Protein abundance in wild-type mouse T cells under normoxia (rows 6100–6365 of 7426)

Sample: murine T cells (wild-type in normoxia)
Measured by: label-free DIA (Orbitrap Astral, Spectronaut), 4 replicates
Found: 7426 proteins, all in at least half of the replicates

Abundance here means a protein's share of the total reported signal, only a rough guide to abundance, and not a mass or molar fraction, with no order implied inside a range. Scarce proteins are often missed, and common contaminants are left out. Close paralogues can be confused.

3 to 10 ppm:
Alanine--tRNA ligase, mitochondrial (Aars2) [Q14CH7]; Phospholipid-transporting ATPase ABCA3 (Abca3) [Q8R420]; Broad substrate specificity ATP-binding cassette transporter ABCG2 (Abcg2) [Q7TMS5]; Lysosomal acid phosphatase (Acp2) [P24638]; RAC-gamma serine/threonine-protein kinase (Akt3) [Q9WUA6]; Alpha-ketoglutarate-dependent dioxygenase alkB homolog 7, mitochondrial (Alkbh7) [Q9D6Z0]; AMMECR1-like protein (Ammecr1l) [Q8JZZ6]; Amyloid beta precursor protein binding family B member 1 (Apbb1) [Q9QXJ1]; Amyloid protein-binding protein 2 (Appbp2) [Q9DAX9]; ADP-ribosylation factor-like protein 5A (Arl5a) [Q80ZU0]; ADP-ribosylation factor-like protein 5B (Arl5b) [Q9D4P0]; Putative Polycomb group protein ASXL2 (Asxl2) [Q8BZ32]; Phospholipid-transporting ATPase 11C (Atp11c) [Q9QZW0]; ATP synthase F(0) complex subunit C2, mitochondrial (Atp5mc2/Atp5mc3/Atp5mc1) [P56383]; Phospholipid-transporting ATPase IA (Atp8a1) [P70704]; Ataxin-1-like (Atxn1l) [P0C7T6]; N-acetyllactosaminide beta-1,3-N-acetylglucosaminyltransferase 2 (B3GNT2) [Q9Z222]; Beta-1,4-galactosyltransferase 5 (B4galt5) [Q9JMK0]; BEN domain-containing protein 3 (Bend3) [Q6PAL0]; BTB/POZ domain-containing protein 1 (Btbd1) [P58544]; C2 domain-containing protein 2 (C2cd2) [E9Q3C1]; CDK5 and ABL1 enzyme substrate 1 (Cables1) [Q9ESJ1]; Calpain-5 (Capn5) [O08688]; Coiled-coil domain-containing protein 102A (Ccdc102a) [Q3TMW1]; G1/S-specific cyclin-D2 (Ccnd2) [P30280].
Cyclin-D1-binding protein 1 (Ccndbp1) [Q3TVC7]; Cyclin-T2 (Ccnt2) [Q7TQK0]; Antigen-presenting glycoprotein CD1d1 (Cd1d1) [P11609]; T-lymphocyte activation antigen CD80 (Cd80) [Q00609]; Cyclin-dependent kinase 4 inhibitor B (Cdkn2b) [P55271]; Centrosomal protein of 128 kDa (Cep128) [Q8BI22]; Centrosomal protein of 135 kDa (Cep135) [Q6P5D4]; Ceramide synthase 4 (Cers4) [Q9D6J1]; Putative glutathione-specific gamma-glutamylcyclotransferase 2 (Chac2) [Q9CQG1]; Serine/threonine-protein kinase Chk2 (Chek2) [Q9Z265]; Cytidine monophosphate-N-acetylneuraminic acid hydroxylase (Cmah) [Q61419]; Metal transporter CNNM3 (Cnnm3) [Q32NY4]; Centrobin (Cntrob) [Q8CB62]; Atypical kinase COQ8B, mitochondrial (Coq8b) [Q566J8]; Cytochrome c oxidase assembly protein COX14 (Cox14) [Q8BH51]; Cytochrome c oxidase assembly protein COX16 homolog, mitochondrial (Cox16) [Q9CR63]; Centrosomal P4.1-associated protein (Cpap) [Q569L8]; Cartilage-associated protein (Crtap) [Q9CYD3]; CREB-regulated transcription coactivator 1 (Crtc1) [Q68ED7]; Cryptochrome-1 (Cry1) [P97784]; Cathepsin O (Ctso) [Q8BM88]; Leukotriene-B4 omega-hydroxylase 3 (Cyp4f14) [Q9EP75]; Dual adapter for phosphotyrosine and 3-phosphotyrosine and 3-phosphoinositide (Dapp1) [Q9QXT1]; DNA damage-inducible transcript 3 protein (Ddit3) [P35639]; Protein DENND6A (Dennd6a) [Q8BH65].
GATOR1 complex protein DEPDC5 (Depdc5) [P61460]; Deubiquitinase DESI2 (Desi2) [Q9D291]; Dehydrodolichyl diphosphate synthase complex subunit Dhdds (Dhdds) [Q99KU1]; Disks large homolog 4 (Dlg4) [Q62108]; DnaJ homolog subfamily A member 4 (Dnaja4) [Q9JMC3]; Protein DOP1B (Dop1b) [Q3UHQ6]; Dystonin (Dst) [Q91ZU6]; Dual specificity protein phosphatase 3 (Dusp3) [Q9D7X3]; Decapping and exoribonuclease protein (Dxo) [O70348]; E3 ubiquitin-protein ligase DZIP3 (Dzip3) [Q7TPV2]; Transcription factor E2F8 (E2f8) [Q58FA4]; ER degradation-enhancing alpha-mannosidase-like protein 2 (Edem2) [Q8BJT9]; Erythroid differentiation-related factor 1 (Edrf1) [Q6GQV7]; Eukaryotic translation initiation factor 5A-2 (Eif5a2) [Q8BGY2]; Zinc phosphodiesterase ELAC protein 1 (Elac1) [Q8VEB6]; Ectonucleoside triphosphate diphosphohydrolase 4 (Entpd4) [Q9DBT4]; Ectonucleoside triphosphate diphosphohydrolase 6 (Entpd6) [Q3U0P5]; Epidermal growth factor receptor kinase substrate 8 (Eps8) [Q08509]; DNA excision repair protein ERCC-6 (Ercc6) [F8VPZ5]; Nuclease EXOG, mitochondrial (Exog) [Q8C163]; Exostosin-like 3 (Extl3) [Q9WVL6]; Histone-lysine N-methyltransferase EZH1 (Ezh1) [P70351]; Fanconi anemia group A protein homolog (Fanca) [Q9JL70]; F-box/LRR-repeat protein 15 (Fbxl15) [Q91W61]; F-box/LRR-repeat protein 20 (Fbxl20) [Q9CZV8].
F-box/LRR-repeat protein 6 (Fbxl6) [Q9QXW0]; F-box only protein 21 (Fbxo21) [Q8VDH1]; F-box only protein 42 (Fbxo42) [Q6PDJ6]; Ferrochelatase, mitochondrial (Fech) [P22315]; Fibroleukin (Fgl2) [P12804]; FHF complex subunit HOOK-interacting protein 1B (Fhip1b) [Q3U2I3]; FAD-dependent oxidoreductase domain-containing protein 2 (Foxred2) [Q3USW5]; Folylpolyglutamate synthase, mitochondrial (Fpgs) [P48760]; Fizzy-related protein homolog (Fzr1) [Q9R1K5]; G2/M phase-specific E3 ubiquitin-protein ligase (G2e3) [Q5RJY2]; Ganglioside-induced differentiation-associated protein 2 (Gdap2) [Q9DBL2]; Glucose-induced degradation protein 4 homolog (Gid4) [Q9CPY6]; GTPase IMAP family member 3 (Gimap3) [Q99MI6]; GTPase IMAP family member 6 (Gimap6) [Q8K349]; Glycerol-3-phosphate acyltransferase 3 (Gpat3) [Q8C0N2]; Vasculin-like protein 1 (Gpbp1l1) [Q6NZP2]; G-protein coupled receptor 171 (Gpr171) [Q8BG55]; Golgi pH regulator (Gpr89) [Q8BS95]; Glutathione S-transferase Mu 1 (Gstm1) [P10649]; Transcription factor IIIA (Gtf3a) [Q8VHT7]; Glucoside xylosyltransferase 1 (Gxylt1) [Q3UHH8]; GDNF-inducible zinc finger protein 1 (Gzf1) [Q4VBD9]; Granzyme D (Gzmd) [P11033]; Haloacid dehalogenase-like hydrolase domain-containing protein 3 (Hdhd3) [Q9CYW4]; Protein HEXIM2 (Hexim2) [Q3TVI4].
Protein HID1 (Hid1) [Q8R1F6]; Heme oxygenase 1 (Hmox1) [P14901]; Homer protein homolog 1 (Homer1) [Q9Z2Y3]; 4-hydroxyphenylpyruvate dioxygenase-like protein (Hpdl) [Q8K248]; Homologous recombination OB-fold protein (Hrob) [Q32P12]; Voltage-gated hydrogen channel 1 (Hvcn1) [Q3U2S8]; Protein-S-isoprenylcysteine O-methyltransferase (Icmt) [Q9EQK7]; Immediate early response 3-interacting protein 1 (Ier3ip1) [Q9CR20]; Immunoglobulin superfamily member 8 (Igsf8) [Q8R366]; Interleukin-12 receptor subunit beta-2 (Il12rb2) [P97378]; Inositol hexakisphosphate kinase 1 (Ip6k1) [Q6PD10]; Interferon regulatory factor 1 (Irf1) [P15314]; T-cell immunomodulatory protein (Itfg1) [Q99KW9]; Integral membrane protein 2A (Itm2a) [Q61500]; Integral membrane protein 2C (Itm2c) [Q91VK4]; Inositol 1,4,5-trisphosphate receptor-interacting protein (Itprip) [Q3TNL8]; Protein Jumonji (Jarid2) [Q62315]; Junction-mediating and -regulatory protein (Jmy) [Q9QXM1]; KAT8 regulatory NSL complex subunit 2 (Kansl2) [Q8BQR4]; Lethal(3)malignant brain tumor-like protein 3 (L3mbtl3) [Q8BLB7]; Lysosomal-associated transmembrane protein 5 (Laptm5) [Q61168]; Low density lipoprotein receptor adapter protein 1 (Ldlrap1) [Q8C142]; LIM domain kinase 1 (Limk1) [P53668]; Protein lin-37 homolog (Lin37) [Q9D8N6]; Ligand-dependent nuclear receptor-interacting factor 1 (Lrif1) [Q8CDD9].
Leucine-rich repeat-containing protein 1 (Lrrc1) [Q80VQ1]; Dual specificity mitogen-activated protein kinase kinase 5 (Map2k5) [Q9WVS7]; Acyl-coenzyme A thioesterase MBLAC2 (Mblac2) [Q8BL86]; Muscleblind-like protein 2 (Mbnl2) [Q8C181]; Microcephalin (Mcph1) [Q7TT79]; Mediator of RNA polymerase II transcription subunit 13-like (Med13l) [Q6JPI3]; N(6)-adenine-specific methyltransferase METTL4 (Mettl4) [Q3U034]; E3 ubiquitin-protein ligase MIB2 (Mib2) [Q8R516]; Calcium uptake protein 1, mitochondrial (Micu1) [Q8VCX5]; Protein AF1q (Mllt11) [P97783]; Vacuolar fusion protein MON1 homolog A (Mon1a) [Q6PDG8]; DNA-3-methyladenine glycosylase (Mpg) [Q04841]; rRNA methyltransferase 1, mitochondrial (Mrm1) [Q99J25]; Large ribosomal subunit protein mL54 (Mrpl54) [Q9CPW3]; Mitochondrial fission regulator 2 (Mtfr2) [Q8VED8]; Myoneurin (Mynn) [Q99MD8]; Mitotic-spindle organizing protein 2 (Mzt2) [Q9CQ25]; Protein NATD1 (Natd1) [Q9DBW3]; NCK-interacting protein with SH3 domain (Nckipsd) [Q9ESJ4]; Sialidase-3 (Neu3) [Q9JMH7]; Merlin (Nf2) [P46662]; Nucleoside diphosphate kinase, mitochondrial (Nme4) [Q9WV84]; Nuclear receptor subfamily 2 group C member 1 (Nr2c1) [Q505F1]; Neurogranin (Nrgn) [P60761]; 5-cytosine rRNA methyltransferase NSUN4 (Nsun4) [Q9CZ57].
Nucleobindin-2 (Nucb2) [P81117]; Centriole and centriolar satellite protein OFD1 (Ofd1) [Q80Z25]; Prolyl 3-hydroxylase 1 (P3h1) [Q3V1T4]; PAXIP1-associated glutamate-rich protein 1A (Pagr1a) [Q99L02]; Serine/threonine-protein kinase PAK 4 (Pak4) [Q8BTW9]; Serine/threonine-protein kinase PAK 6 (Pak6) [Q3ULB5]; Pantothenate kinase 1 (Pank1) [Q8K4K6]; Platelet endothelial aggregation receptor 1 (Pear1) [Q8VIK5]; E3 ubiquitin-protein ligase pellino homolog 1 (Peli1) [Q8C669]; Period circadian protein homolog 1 (Per1) [O35973]; Peroxisomal targeting signal 2 receptor (Pex7) [P97865]; Peptidoglycan recognition protein 1 (Pglyrp1) [O88593]; N-acetylmuramoyl-L-alanine amidase (Pglyrp2) [Q8VCS0]; PHD finger protein 19 (Phf19) [Q9CXG9]; GPI ethanolamine phosphate transferase 3, catalytic subunit (Pigo) [Q9JJI6]; Group XIIA secretory phospholipase A2 (Pla2g12a) [Q9EPR2]; 1-phosphatidylinositol 4,5-bisphosphate phosphodiesterase beta-2 (Plcb2) [A3KGF7]; Pleckstrin homology domain-containing family F member 1 (Plekhf1) [Q3TB82]; Patatin-like phospholipase domain-containing protein 6 (Pnpla6) [Q3TRM4]; DNA-directed RNA polymerase III subunit RPC10 (Polr3k) [Q9CQZ7]; Phosphopantothenoylcysteine decarboxylase (Ppcdc) [Q8BZB2]; Major prion protein (Prnp) [P04925]; Presenilin-1 (Psen1) [P49769]; Receptor-type tyrosine-protein phosphatase S (Ptprs) [B0V2N1]; Protein preY, mitochondrial (Pyurf) [Q9D1C3].
Mitochondrial protein C2orf69 homolog (Q9D9H8); Glutamyl-tRNA(Gln) amidotransferase subunit A, mitochondrial (Qrsl1) [Q9CZN8]; DNA endonuclease RBBP8 (Rbbp8) [Q80YR6]; Putative ribosome-binding factor A, mitochondrial (Rbfa) [Q6P3B9]; RNA-binding protein 48 (Rbm48) [Q8K2X2]; Rabenosyn-5 (Rbsn) [Q80Y56]; RCC1-like G exchanging factor-like protein (Rcc1l) [Q9CYF5]; CAAX prenyl protease 2 (Rce1) [P57791]; Receptor expression-enhancing protein 3 (Reep3) [Q99KK1]; Regulator of cell cycle RGCC (Rgcc) [Q9DBX1]; RNA ligase 1 (Rlig1) [Q8BHN7]; RecQ-mediated genome instability protein 1 (Rmi1) [Q9D4G9]; E3 ubiquitin-protein ligase RNF10 (Rnf10) [Q3UIW5]; E3 ubiquitin-protein ligase RNF130 (Rnf130) [Q8VEM1]; E3 ubiquitin-protein ligase RNF166 (Rnf166) [Q3U9F6]; E3 ubiquitin-protein ligase RNFT1 (Rnft1) [Q9DCN7]; Mitochondrial mRNA pseudouridine synthase Rpusd3 (Rpusd3) [Q14AI6]; Pseudouridylate synthase RPUSD4, mitochondrial (Rpusd4) [Q9CWX4]; NAD(P)H oxidoreductase RTN4IP1, mitochondrial (Rtn4ip1) [Q924D0]; SAC3 domain-containing protein 1 (Sac3d1) [A6H687]; Sentrin-specific protease 8 (Senp8) [Q9D2Z4]; Serine/threonine-protein kinase Sgk3 (Sgk3) [Q9ERE3]; Sickle tail protein (Skt) [A2AQ25]; Src-like-adapter (Sla) [Q60898]; Solute carrier family 12 member 9 (Slc12a9) [Q99MR3].
Mitochondrial ornithine transporter 1 (Slc25a15) [Q9WVD5]; Solute carrier family 25 member 32 (Slc25a32) [Q8BMG8]; Mitochondrial glutathione transporter SLC25A40 (Slc25a40) [Q8BGP6]; Zinc transporter 6 (Slc30a6) [Q8BJM5]; UDP-galactose translocator (Slc35a2) [Q9R0M8]; Solute carrier family 35 member B1 (Slc35b1) [P97858]; Zinc transporter SLC39A7 (Slc39a7) [Q31125]; Y+L amino acid transporter 2 (Slc7a6) [Q8BGK6]; Guanine nucleotide exchange protein SMCR8 (Smcr8) [Q3UMB5]; Small integral membrane protein 12 (Smim12) [Q78RX3]; Beta-synuclein (Sncb) [Q91ZZ3]; Cytospin-B (Specc1) [Q5SXY1]; Spatacsin (Spg11) [Q3UHA3]; DNA repair-scaffolding protein (Spidr) [Q8BGX7]; SPRY domain-containing protein 7 (Spryd7) [Q3TFQ1]; Sterol regulatory element-binding protein 2 (Srebf2) [Q3U1N2]; Protein phosphatase Slingshot homolog 1 (Ssh1) [Q76I79]; START domain-containing protein 10 (Stard10) [Q9JMD3]; Serine/threonine-protein kinase 25 (Stk25) [Q9Z2W1]; Syntaxin-binding protein 1 (Stxbp1) [O08599]; SURP and G-patch domain-containing protein 2 (Sugp2) [Q8CH09]; Synaptogyrin-3 (Syngr3) [Q8R191]; TATA box-binding protein-associated factor RNA polymerase I subunit C (Taf1c) [Q6PDZ2]; Transcription factor 19-like protein (Tcf19) [Q99KJ5]; Trans-Golgi network integral membrane protein 1 (Tgoln1) [Q62313].
TM2 domain-containing protein 2 (Tm2d2) [Q8R0I4]; Transmembrane 6 superfamily member 1 (Tm6sf1) [P58749]; Transmembrane protein 164 (Tmem164) [Q6PHN7]; Transmembrane protein 179B (Tmem179b) [Q9CY24]; DNA topoisomerase 3-alpha (Top3a) [O70157]; Thiamine pyrophosphokinase 1 (Tpk1) [Q9R0M5]; Protein-tyrosine sulfotransferase 2 (Tpst2) [O88856]; TNF receptor-associated factor 5 (Traf5) [P70191]; tRNA (cytosine(38)-C(5))-methyltransferase (Trdmt1) [O55055]; E3 ubiquitin-protein ligase TRIM11 (Trim11) [Q99PQ2]; Probable tRNA (uracil-O(2)-)-methyltransferase (Trmt44) [Q9D2Q2]; Tumor protein p53-inducible nuclear protein 1 (Trp53inp1) [Q9QXE4]; Pseudouridylate synthase TRUB1 (Trub1) [Q8C0D0]; TSC22 domain family protein 3 (Tsc22d3) [Q9Z2S7]; Tetratricopeptide repeat protein 39C (Ttc39c) [Q8VE09]; TELO2-interacting protein 1 homolog (Tti1) [Q91V83]; Thioredoxin domain-containing protein 16 (Txndc16) [Q7TN22]; Thioredoxin reductase 3 (Txnrd3) [Q99MD6]; tRNA wybutosine-synthesizing protein 3 homolog (Tyw3) [Q8BSA9]; Ubiquitin-protein ligase E3B (Ube3b) [Q9ES34]; Dicarboxylate carrier UCP2 (Ucp2) [P70406]; Putative E3 ubiquitin-protein ligase UNKL (Unkl) [Q5FWH2]; Ubiquinol-cytochrome c reductase complex assembly factor 6 (Uqcc6) [Q8BTC1]; Ubiquitin carboxyl-terminal hydrolase 30 (Usp30) [Q3UN04]; Intermembrane lipid transfer protein VPS13B (Vps13b) [Q80TY5].
Vacuolar protein sorting-associated protein 54 (Vps54) [Q5SPW0]; GATOR2 complex protein WDR24 (Wdr24) [Q8CFJ9]; WD repeat-containing protein 41 (Wdr41) [Q3UDP0]; Bifunctional 3'-5' exonuclease/ATP-dependent helicase WRN (Wrn) [O09053]; DNA repair protein complementing XP-A cells homolog (Xpa) [Q64267]; Zinc finger BED domain-containing protein 4 (Zbed4) [Q80WQ9]; Zinc finger and BTB domain-containing protein 7B (Zbtb7b) [Q64321]; Palmitoyltransferase ZDHHC3 (Zdhhc3) [Q8R173]; Palmitoyltransferase ZDHHC5 (Zdhhc5) [Q8VDZ4]; Zinc finger protein 646 (Zfp646) [Q6NV66]; Protrudin (Zfyve27) [Q3TXX3]; 5'-3' DNA helicase ZGRF1 (Zgrf1) [Q0VGT4]; Zinc finger matrin-type protein 5 (Zmat5) [Q9CQR5]; Zinc finger MYM-type protein 5 (Zmym5) [Q3U2E2]; Zinc finger protein 219 (Znf219) [Q6IQX8]; Zinc finger protein 263 (Znf263) [Q8CF60].